**Vg, Vitellogenin in Apis mellifera [Q868N5]**

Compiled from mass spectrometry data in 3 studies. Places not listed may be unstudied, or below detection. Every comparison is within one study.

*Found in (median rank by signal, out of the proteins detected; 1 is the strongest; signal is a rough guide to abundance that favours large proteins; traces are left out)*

• venom [no. 6 of 450 (1 study)]
• antenna [no. 43 of 380 (1 study)]
• whole body [no. 130 of 1700 (1 study)]